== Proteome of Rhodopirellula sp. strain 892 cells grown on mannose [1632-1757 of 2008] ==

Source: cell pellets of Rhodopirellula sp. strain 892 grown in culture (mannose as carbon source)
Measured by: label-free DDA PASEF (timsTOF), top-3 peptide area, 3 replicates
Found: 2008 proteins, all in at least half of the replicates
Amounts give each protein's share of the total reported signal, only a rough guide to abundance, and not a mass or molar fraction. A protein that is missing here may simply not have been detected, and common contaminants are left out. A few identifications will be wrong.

Heme chaperone HemW (NNIAPDME_04876): 20 ppm; Dihydroxy-acid dehydratase (NNIAPDME_03476): 20 ppm; Protein (NNIAPDME_03841): 20 ppm; hypothetical protein (NNIAPDME_05674): 20 ppm; hypothetical protein (NNIAPDME_06894): 20 ppm, found in 2 of 3; hypothetical protein (NNIAPDME_03860): 20 ppm; hypothetical protein (NNIAPDME_01881): 20 ppm; Rhamnulokinase (NNIAPDME_05914): 20 ppm; hypothetical protein (NNIAPDME_03443): 20 ppm; hypothetical protein (NNIAPDME_01630): 20 ppm; hypothetical protein (NNIAPDME_02100): 20 ppm; Arylsulfatase (NNIAPDME_06189): 20 ppm; hypothetical protein (NNIAPDME_03271): 20 ppm; hypothetical protein (NNIAPDME_06116): 20 ppm; hypothetical protein (NNIAPDME_06407): 20 ppm; hypothetical protein (NNIAPDME_01138): 20 ppm; hypothetical protein (NNIAPDME_04449): 20 ppm; N-acetylglucosaminyldiphosphoundecaprenol N-acetyl-beta-D-mannosaminyltransferase (NNIAPDME_02344): 20 ppm; Hydroxypyruvate reductase (NNIAPDME_03157): 20 ppm; hypothetical protein (NNIAPDME_02681): 20 ppm; hypothetical protein (NNIAPDME_05645): 20 ppm; Adenine phosphoribosyltransferase (NNIAPDME_05323): 19 ppm; hypothetical protein (NNIAPDME_05557): 19 ppm; hypothetical protein (NNIAPDME_02868): 19 ppm; Acetyl-CoA acetyltransferase (NNIAPDME_03733): 19 ppm; hypothetical protein (NNIAPDME_00267): 19 ppm.
Deoxyhypusine synthase-like protein (NNIAPDME_01043): 19 ppm; hypothetical protein (NNIAPDME_06282): 19 ppm; hypothetical protein (NNIAPDME_02472): 19 ppm; Glucans biosynthesis glucosyltransferase H (NNIAPDME_00290): 19 ppm; Phytoene synthase (NNIAPDME_02988): 19 ppm; Tryptophan synthase beta chain (NNIAPDME_02718): 19 ppm, found in 2 of 3; hypothetical protein (NNIAPDME_01546): 19 ppm; hypothetical protein (NNIAPDME_06541): 19 ppm; Protein YeeZ (NNIAPDME_06517): 19 ppm; D-inositol-3-phosphate glycosyltransferase (NNIAPDME_01927): 19 ppm; Glutathione-independent formaldehyde dehydrogenase (NNIAPDME_01174): 19 ppm; hypothetical protein (NNIAPDME_03247): 19 ppm; Sensor histidine kinase RcsC (NNIAPDME_06684): 18 ppm; hypothetical protein (NNIAPDME_05547): 18 ppm, found in 2 of 3; Catalase-peroxidase (NNIAPDME_03713): 18 ppm; hypothetical protein (NNIAPDME_06532): 18 ppm; UDP-glucose 6-dehydrogenase TuaD (NNIAPDME_04703): 18 ppm; hypothetical protein (NNIAPDME_02013): 18 ppm; Ulvan-active sulfatase (NNIAPDME_00943): 18 ppm; D-inositol-3-phosphate glycosyltransferase (NNIAPDME_01939): 18 ppm; hypothetical protein (NNIAPDME_02691): 18 ppm, found in 2 of 3; hypothetical protein (NNIAPDME_05364): 18 ppm; hypothetical protein (NNIAPDME_05472): 18 ppm, found in 2 of 3; Polyphosphate:ADP phosphotransferase (NNIAPDME_02944): 18 ppm; Regulatory protein AtoC (NNIAPDME_05596): 18 ppm; hypothetical protein (NNIAPDME_02490): 18 ppm.
hypothetical protein (NNIAPDME_02874): 18 ppm; hypothetical protein (NNIAPDME_05027): 18 ppm; hypothetical protein (NNIAPDME_06113): 18 ppm; D-inositol-3-phosphate glycosyltransferase (NNIAPDME_00229): 18 ppm; putative oxidoreductase (NNIAPDME_00088): 18 ppm; hypothetical protein (NNIAPDME_06185): 17 ppm; hypothetical protein (NNIAPDME_03273): 17 ppm; hypothetical protein (NNIAPDME_02258): 17 ppm; UDP-glucose 4-epimerase (NNIAPDME_03016): 17 ppm; 3-oxoacyl-[acyl-carrier-protein] synthase 2 (NNIAPDME_01808): 17 ppm; Serine/threonine-protein kinase PknD (NNIAPDME_06766): 17 ppm; hypothetical protein (NNIAPDME_01376): 17 ppm; hypothetical protein (NNIAPDME_01941): 17 ppm; hypothetical protein (NNIAPDME_05126): 17 ppm; hypothetical protein (NNIAPDME_02255): 17 ppm; hypothetical protein (NNIAPDME_05792): 17 ppm; Sodium-dependent dicarboxylate transporter SdcS (NNIAPDME_06252): 17 ppm; hypothetical protein (NNIAPDME_05131): 17 ppm; Acetylglutamate kinase (NNIAPDME_00058): 17 ppm; Ribosomal RNA large subunit methyltransferase I (NNIAPDME_02618): 17 ppm; hypothetical protein (NNIAPDME_04281): 17 ppm; hypothetical protein (NNIAPDME_00344): 17 ppm; hypothetical protein (NNIAPDME_02741): 17 ppm; NADPH dehydrogenase (NNIAPDME_02825): 16 ppm; Macrolide export protein MacA (NNIAPDME_02136): 16 ppm; Ribose-5-phosphate isomerase B (NNIAPDME_01599): 16 ppm.
Serine/threonine-protein kinase PknD (NNIAPDME_02897): 16 ppm; hypothetical protein (NNIAPDME_00505): 16 ppm; hypothetical protein (NNIAPDME_03253): 16 ppm; 2 3-bisphosphoglycerate-independent phosphoglycerate mutase (NNIAPDME_01366): 16 ppm; hypothetical protein (NNIAPDME_06717): 16 ppm; Curved DNA-binding protein (NNIAPDME_06441): 16 ppm; 3-phenylpropionate-dihydrodiol/cinnamic acid-dihydrodiol dehydrogenase (NNIAPDME_03473): 16 ppm; hypothetical protein (NNIAPDME_06787): 16 ppm; hypothetical protein (NNIAPDME_00289): 16 ppm; hypothetical protein (NNIAPDME_01556): 16 ppm; hypothetical protein (NNIAPDME_05161): 16 ppm; Putative cysteine protease YraA (NNIAPDME_00709): 16 ppm; hypothetical protein (NNIAPDME_01347): 16 ppm; hypothetical protein (NNIAPDME_02302): 16 ppm; hypothetical protein (NNIAPDME_05165): 16 ppm; hypothetical protein (NNIAPDME_06499): 16 ppm; hypothetical protein (NNIAPDME_01913): 16 ppm, found in 2 of 3; hypothetical protein (NNIAPDME_00487): 16 ppm; Serine--tRNA ligase (NNIAPDME_01336): 16 ppm; Succinate-semialdehyde dehydrogenase (acetylating) (NNIAPDME_05069): 16 ppm; Arylsulfatase (NNIAPDME_00800): 16 ppm; hypothetical protein (NNIAPDME_01139): 16 ppm, found in 2 of 3; Aminomethyltransferase (NNIAPDME_01528): 16 ppm; hypothetical protein (NNIAPDME_02388): 16 ppm; hypothetical protein (NNIAPDME_00253): 15 ppm; hypothetical protein (NNIAPDME_03361): 15 ppm.
RNA polymerase sigma factor FliA (NNIAPDME_02175): 15 ppm; hypothetical protein (NNIAPDME_00712): 15 ppm; Adenine DNA glycosylase (NNIAPDME_05032): 15 ppm; hypothetical protein (NNIAPDME_05513): 15 ppm; hypothetical protein (NNIAPDME_00168): 15 ppm; hypothetical protein (NNIAPDME_02150): 15 ppm; hypothetical protein (NNIAPDME_01026): 15 ppm; Glutamine--tRNA ligase (NNIAPDME_04073): 15 ppm; Bifunctional sulfatase/alpha-L-rhamnosidase (NNIAPDME_03695): 15 ppm; hypothetical protein (NNIAPDME_04210): 15 ppm; hypothetical protein (NNIAPDME_04446): 15 ppm; N-acetylgalactosamine-6-O-sulfatase (NNIAPDME_04750): 15 ppm; Chaperone protein ClpB 1 (NNIAPDME_02818): 15 ppm; NNIAPDME_01051: 15 ppm; hypothetical protein (NNIAPDME_00677): 15 ppm; hypothetical protein (NNIAPDME_06247): 15 ppm, found in 2 of 3; putative uridylyltransferase (NNIAPDME_06782): 15 ppm; IS91 family transposase ISMno24 (NNIAPDME_02129): 15 ppm, found in 2 of 3; hypothetical protein (NNIAPDME_06899): 15 ppm; Iron-sulfur cluster carrier protein (NNIAPDME_03006): 15 ppm, found in 2 of 3; hypothetical protein (NNIAPDME_06560): 14 ppm; hypothetical protein (NNIAPDME_00349): 14 ppm.